Escherichia coli Protein SseB (sseB) [P0AFZ1]

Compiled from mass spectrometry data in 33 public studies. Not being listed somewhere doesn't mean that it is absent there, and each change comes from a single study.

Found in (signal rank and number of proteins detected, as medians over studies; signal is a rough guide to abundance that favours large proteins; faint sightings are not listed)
- cultured cells (Escherichia coli with Escherichia phage hildybeyeler); rank 1100 of 2400 (1 study)
- cultured cells; rank 1100 of 2000 (27 studies, middle half 860 to 1200)
- biofilm; rank 1500 of 2400 (1 study)

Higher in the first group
- Escherichia coli K-12 DH5α cells grown in M9LB medium | exponential phase vs lag phase | 1.5x (n=3)
- Escherichia coli BW25113 cells grown anaerobically in LB with nitrate | tusA deletion vs wild type | 2x (n=3)
- Escherichia coli BW25113 cells grown anaerobically in LB with nitrate | mnmA deletion vs wild type | 2.1x (n=3)
- Escherichia coli BW25113 cells grown anaerobically in LB with nitrate | 2,2'-dipyridyl (iron chelation) vs no chelator, in tusA deletion | 1.7x (n=3)

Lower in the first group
- uropathogenic Escherichia coli CFT073 cells grown in MOPS glucose minimal medium | fur deletion vs wild type, anaerobic growth | 1.6x (n=3)
- Escherichia coli K-12 MG1655 cells grown in MOPS glucose minimal medium | fur deletion vs wild type, anaerobic growth | 1.5x (n=3)
- Escherichia coli K-12 MG1655 cells grown in MOPS glucose minimal medium | fur deletion vs wild type, aerobic growth | 1.6x (n=3)
- Escherichia coli K-12 DH5α cells grown in M9LB medium | early stationary phase vs exponential phase | 1.9x (n=3)
- soluble fraction of E. coli delta metC cells grown in minimal medium to stationary phase | Resc4 expression vs natural metC expression | 1.8x (n=3)
- Escherichia coli K-12 MG1655 cells in late stationary phase LB culture | tsp deletion vs wild type | 1.6x (n=3)